**Lifr, Leukemia inhibitory factor receptor, Mus musculus [P42703]**

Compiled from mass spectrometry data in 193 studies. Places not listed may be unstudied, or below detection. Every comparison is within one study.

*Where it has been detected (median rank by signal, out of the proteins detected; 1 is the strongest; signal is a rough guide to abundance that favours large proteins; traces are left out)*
  synovial fluid; no. 120 of 2000 (1 study)
  efferent mesenteric lymph; no. 65 of 350 (1 study)
  ascites; no. 150 of 1500 (2 studies, 140 to 150)
  amniotic fluid; no. 98 of 530 (1 study)
  blood plasma; no. 93 of 440 (19 studies, middle half 74 to 110)
  afferent mesenteric lymph; no. 82 of 330 (1 study)
  bronchoalveolar lavage fluid; no. 160 of 1100 (3 studies, 57 to 270)
  blood serum; no. 100 of 350 (7 studies, 19 to 140)
  peritoneal fluid; no. 72 of 160 (1 study)
  blood plasma (Mus musculus with Candida albicans); no. 160 of 300 (1 study)
  cerebrospinal fluid; no. 300 of 900 (8 studies, middle half 220 to 340)
  urine; no. 350 of 1200 (2 studies, 290 to 410)
  cortical thymic epithelial cells; no. 730 of 2900 (1 study)
  right atrium; no. 1200 of 5500 (1 study)
  left atrium; no. 1200 of 5500 (1 study)
  tear fluid; no. 610 of 1300 (2 studies, 550 to 670)
  liver endothelial cells; no. 1100 of 4100 (1 study)
  kidney glomerulus; no. 1600 of 8800 (1 study)
  feces (microbial community with Mus musculus); no. 490 of 750 (1 study)
  saliva; no. 1000 of 2700 (1 study)
  hepatoma cells; no. 1900 of 8600 (1 study)
  gonadal white adipocytes; no. 2000 of 7600 (1 study)
  left ventricle; no. 1600 of 4900 (3 studies, 1500 to 2300)
  right ventricle; no. 1700 of 5000 (2 studies, 1600 to 1900)
  cardiomyocytes; no. 1900 of 5500 (1 study)
  diaphragm; no. 2000 of 6100 (1 study)
  brown adipose tissue; no. 2000 of 6000 (5 studies, 880 to 3600)
  glomeruli; no. 2600 of 9700 (1 study)
  bloodstream-form parasites (Trypanosoma brucei brucei with Mus musculus); no. 2100 of 5300 (1 study)
  Hepa 1-6 cells; no. 2300 of 6100 (2 studies, 1600 to 3100)
  subcutaneous white adipose tissue; no. 2400 of 6100 (3 studies, 1400 to 3000)
  tendon; no. 1800 of 3600 (1 study)
  glomerular endothelial cells; no. 1900 of 4000 (1 study)
  heart; no. 2000 of 4200 (14 studies, middle half 1700 to 2400)
  adipose tissue; no. 2600 of 6500 (1 study)
  pancreas; no. 2800 of 7400 (2 studies, 880 to 4700)
  epididymal white adipose tissue; no. 2600 of 6100 (2 studies, 2400 to 2700)
  subcutaneous adipose tissue; no. 2600 of 6200 (2 studies, 2000 to 3200)
  soleus muscle; no. 2400 of 4800 (3 studies, 1600 to 3500)
  sciatic nerve; no. 2900 of 6700 (4 studies, 2300 to 3700)
  lung; no. 2800 of 6300 (13 studies, middle half 2200 to 3500)
  liver sinusoidal endothelial cells; no. 2900 of 6500 (1 study)
  visceral adipose tissue; no. 2900 of 6300 (2 studies, 2500 to 3300)
  heart left ventricle; no. 2600 of 5000 (3 studies, 2500 to 2800)
  hepatocytes; no. 3300 of 7600 (3 studies, 1300 to 4400)
  skeletal muscle; no. 2200 of 3500 (4 studies, 1600 to 4500)
  skin fibroblasts; no. 2800 of 5400 (1 study)
  dorsal root ganglion; no. 3400 of 7900 (3 studies, 2100 to 3600)
  liver; no. 3100 of 5700 (41 studies, middle half 2300 to 3500)
  muscle; no. 2400 of 3500 (1 study)
  embryonic stem cells; no. 3500 of 6800 (2 studies, 3400 to 3500)
  thymus; no. 3800 of 7900 (2 studies, 2600 to 4900)
  aorta; no. 2800 of 4200 (2 studies, 2300 to 3300)
  brain; no. 3300 of 6000 (5 studies, 2400 to 6300)
  spleen; no. 3900 of 8300 (3 studies, 3500 to 5500)
  gonadal adipose tissue; no. 3500 of 6400 (1 study)
  glomerulus; no. 3500 of 6200 (4 studies, 2000 to 4200)
  astrocytes; no. 3600 of 6200 (1 study)
  kidney; no. 3600 of 5900 (7 studies, 1700 to 5200)
  neuroblastoma tumor; no. 4500 of 8200 (2 studies, 3600 to 5500)
  NIH-3T3 cells; no. 4200 of 6800 (1 study)
  thoracic aorta; no. 4500 of 7900 (1 study)
  testis; no. 4900 of 8600 (3 studies, 4300 to 5400)
  jejunum; no. 4800 of 7600 (2 studies, 3600 to 5900)
  posterior presomitic mesoderm; no. 4800 of 7400 (1 study)
  mammary xenograft tumor (Homo sapiens with Mus musculus); no. 5200 of 8100 (1 study)
  thalamus; no. 5400 of 8800 (1 study)
  anterior presomitic mesoderm; no. 5000 of 7500 (1 study)
  cerebral cortex; no. 5100 of 7700 (2 studies, 4400 to 5800)
  hippocampus; no. 5400 of 8400 (1 study)
  somites; no. 5100 of 7500 (1 study)
  embryonic fibroblasts; no. 5600 of 8600 (2 studies, 5600 to 5700)

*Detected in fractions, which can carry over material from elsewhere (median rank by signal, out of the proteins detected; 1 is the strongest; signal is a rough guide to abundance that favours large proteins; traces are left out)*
  blood serum, glycoprotein enrichment; no. 29 of 600 (1 study)
  blood serum, depleted of abundant proteins; no. 74 of 680 (2 studies, 42 to 110)
  M1 myeloid leukemia cells, cell surface; no. 190 of 800 (1 study)
  embryonic fibroblasts, cell surface; no. 170 of 570 (1 study)
  blood serum, HDL; no. 180 of 610 (1 study)
  placenta, extracellular vesicles; no. 280 of 1200 (1 study)
  blood plasma, extracellular vesicles; no. 320 of 1200 (2 studies, 190 to 460)
  primary hepatocytes, culture medium; no. 810 of 2900 (1 study)
  lung, nuclear extract; no. 2200 of 7400 (1 study)

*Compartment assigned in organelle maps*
  plasma membrane; liver

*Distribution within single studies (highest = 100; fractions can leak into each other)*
  glomerular endothelial cells 100, mesangial cells 24
  liver 100, kidney 78, brain 52
  liver 100, kidney 73, brain 54
  lung 100, subcutaneous white adipose tissue 79, heart 76, liver 63, down to large intestine 22
  dorsal root ganglion 100, sciatic nerve 86, dorsal spinal cord 45, paw skin 31

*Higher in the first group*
  amniotic fluid of mouse fetuses; day 15 vs day 13: 1.7-fold (n=3)
  blood plasma of male C57BL/6J mice; endurance exercise vs no exercise, both on a high-fat diet: 2.2-fold (n=11)
  blood plasma of male C57BL/6J mice; high-intensity interval training vs no exercise, both on a high-fat diet: 2.1-fold (n=8)
  albumin- and IgG-depleted blood plasma of adult mice; runner vs sedentary mice: 1.6-fold (n=8)
  blood plasma of UM-HET3 mice; 17-alpha-estradiol vs control: 2-fold (n=27)
  small-protein-enriched blood plasma of male C57BL/6J mice; cold (5 °C) vs thermoneutral (30 °C), 3 weeks: 1.8-fold (n=8)
  C2C12 mouse myoblast cells; Zbed6 knockout vs wild type: 2.9-fold
  kidney of adult mice; unilateral ureteral obstruction vs sham operation: 2.3-fold (n=5)
  liver of male C57BL/6J mice; cold (5 °C) vs thermoneutral (30 °C), 3 weeks: 1.6-fold (n=8)
  cytoplasmic fraction of livers from 3-month-old C57BL/6 mice; p62 T352A knock-in vs p62 wild type, both with hepatocyte Atg7 knockout: 4.1-fold
  liver of mice; treadmill exercise training vs sedentary, both on a high-fat diet: 1.5-fold (n=8)
  matrix vesicles isolated from extracellular matrix of MC3T3-E1 mouse osteoblast cultures; day 21 vs day 7 of osteogenic differentiation: 1.8-fold (n=3)
  mouse embryonic fibroblast (MEF) cells; osmotic stress (sucrose 450 mosm/L, 24 h) vs control medium, both mock transfected: 3.9-fold (n=5)
  mouse embryonic fibroblast (MEF) cells; osmotic stress (sucrose 450 mosm/L, 24 h) vs control medium, both Bpgm knockdown: 5.5-fold (n=5)
  MutuDC dendritic cell line from mouse; bafilomycin A1 vs mock: quantified only in BafA1 (n=3)
  pancreas of mice; cerulein-induced acute pancreatitis vs sham: 1.9-fold (n=6)
  tears of adult female mice; corneal abrasion (18 h) vs basal, in Pax6+/- mutant mice: 2.2-fold (n=5)
  testis of 11-month-old male mice; human aromatase overexpression (AROM+) vs wild type: 60-fold (n=3)

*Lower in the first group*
  blood plasma of male C57BL/6J mice; high-fat diet vs chow diet, both without exercise: 2.8-fold (n=11)
  blood plasma of ApoE knockout mice; Stab1 knockout vs Stab1 wild type, both on ApoE knockout background: 1.7-fold (n=5)
  blood plasma of C57BL/6J wild-type mice; Candida albicans infection vs naive, in wild-type mice: 5.4-fold (n=6)
  blood plasma of TCRα-deficient mice; Candida albicans infection vs naive, in TCRα-deficient mice: 2.4-fold (n=6)
  blood plasma of 8-week-old C57BL/6J wild-type mice; yeast infection (72 h) vs naive, in wild-type mice: 5.4-fold (n=6)
  blood plasma of 8-week-old TCRα-knockout mice; yeast infection (72 h) vs naive, in TCRα-knockout mice: 2.4-fold (n=6)
  blood plasma of UM-HET3 mice; caloric restriction vs control diet: 1.7-fold (n=26)
  blood plasma of C57BL/6 (Black) mice; 5 days after Trypanosoma brucei brucei infection vs before infection, in control Black mice: 3.4-fold (n=4)
  blood plasma of haptoglobin-knockout mice; 5 days after Trypanosoma brucei brucei infection vs before infection, in haptoglobin-knockout mice: 5.2-fold (n=4)
  blood plasma of C57BL/6 (Black) mice; 12 days after Trypanosoma brucei brucei infection vs before infection, in control Black mice: 3-fold (n=3)
  blood plasma of haptoglobin-knockout mice; 12 days after Trypanosoma brucei brucei infection vs before infection, in haptoglobin-knockout mice: 3.8-fold (n=3)
  serum of adult male DBA/2 mice; malaria-associated ARDS at 7 days post-infection vs uninfected control: 7-fold (n=4)
  serum of adult male DBA/2 mice; malaria-associated ARDS at 9 days post-infection vs uninfected control: 16-fold (n=4)
  DTT/ACN-treated serum of adult male DBA/2 mice; malaria-associated ARDS at 7 days post-infection vs uninfected control: 31-fold (n=4)
  TCA/acetone-precipitated serum of adult male DBA/2 mice; malaria-associated ARDS at 7 days post-infection vs uninfected control: 10-fold (n=4)
  TCA/acetone-precipitated serum of adult male DBA/2 mice; malaria-associated ARDS at 9 days post-infection vs uninfected control: 24-fold (n=4)
  blood serum of adult male C57BL/6JCrl mice; adenine-induced chronic kidney disease vs control diet, both vehicle-treated: 2.5-fold (n=5)
  serum of mice; H. pylori gavage (4 weeks) vs water gavage: 3.9-fold (n=6)
  interscapular brown adipose tissue of mice; high-fat diet vs normal chow diet: 2.2-fold (n=4)
  brown adipose tissue of mice; Emc3 knockout vs floxed control: 3.1-fold (n=3)
  medium conditioned for 24 h by gonadal white adipose tissue adipocytes from high-fat-diet-fed mice; medium from Atg7 knockout adipocytes vs medium from wild type adipocytes, both on high-fat diet: 1.9-fold (n=4)
  primary hepatocytes isolated from mouse liver, cultured; Lrrc58 siRNA B vs scramble siRNA: 1.3-fold (n=5)
  intestinal epithelial cells isolated from the colon of mice; wild-type Citrobacter rodentium infection vs uninfected: 2.1-fold (n=2)
  kidney of adult male C57Bl6 mice; 30% caloric restriction vs ad libitum feeding, both with vehicle: quantified only in ad libitum (n=5)
  left ventricle of adult mice; high-fat diet, L-NAME and chronic hypoxia vs standard chow diet: 1.6-fold (n=5)
  mitochondria isolated from liver of adult C3H/HeJ mice; DEN-induced tumor vs nontumor tissue of DEN-treated mice: 1.9-fold (n=9)
  liver of mice fed a choline-deficient, L-amino acid-defined, high-fat diet; CGI-58 ASO vs control ASO, both on CDAHFD: 1.7-fold (n=6)
  liver of male C57BL/6 mice; CCl4 vs olive oil control: 1.4-fold (n=3)
  livers of adult female mice after 24 h fasting; hepatocyte Tsc1 knockout with RagA GTP vs wild type: 1.9-fold (n=4)
  liver of mice; liver-specific Lonp1 knockout vs wild type: 3-fold (n=3)
  cytoplasmic fraction of livers from 3-month-old C57BL/6 mice; hepatocyte-specific Atg7 knockout vs control: 4-fold
  liver of adult male CD2F1 mice; C26 tumour-bearing cachexia vs PBS control, both vehicle-treated: 1.6-fold (n=4)
  liver of mice; partial hepatectomy vs control: 2.1-fold (n=7)
  liver of mice; high-fat diet vs normal chow diet: 2.6-fold (n=8)
  CD11b-positive microglia isolated from cerebrum of mice; APP NL-G-F knock-in vs wild type, 12 months old: 2.8-fold (n=3)
  primary hepatocytes isolated from liver of adult male C57BL/6NTac mice and 2D-cultured vs liver of adult male C57BL/6NTac mice; 24 h 2D culture of primary hepatocytes vs whole liver: 9.4-fold (n=8)
  white adipose tissue of mice; 5% protein vs 20% protein diet, both high-carbohydrate, wild type: 2.9-fold (n=4)

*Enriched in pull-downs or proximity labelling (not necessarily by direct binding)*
  streptavidin pull-downs of blood plasma from mice with hepatocyte-targeted AAV-TBG TurboID; ER-targeted TurboID vs control AAV: 8.9-fold (n=3)
  streptavidin pull-downs of blood plasma from mice with hepatocyte-targeted AAV-TBG TurboID; membrane-tethered TurboID vs control AAV: 14-fold (n=3)

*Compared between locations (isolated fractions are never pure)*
  Mus musculus; cTECs vs mTECs: 1.7-fold higher (n=3)
  Mus musculus; dorsal spinal cord vs dorsal root ganglia: 2.2-fold lower (n=6)
  Mus musculus; kidney vs brain: 1.5-fold higher (n=2)
  Mus musculus; kidney vs brain: 1.3-fold higher (n=2)
  Mus musculus nuclear extract; kidney vs liver, ZT10: 2.5-fold lower (n=3)
  Mus musculus; liver vs brain: 1.9-fold higher (n=2)
  Mus musculus; liver vs brain: 1.8-fold higher (n=2)
  Mus musculus nuclear extract; lung vs liver, ZT7: 3.9-fold higher (n=3)
  Mus musculus; mesangial cells vs endothelial cells: 4.1-fold lower (n=5)
  Mus musculus; podocytes vs endothelial cells: quantified only in endothelial (n=5)
  heart tissue of mice; right atrium vs right ventricle: 2.4-fold higher (n=3)
  soleus muscle of mice, dissected into parts; tendon vs muscle-tendon junction: 2.1-fold higher (n=4)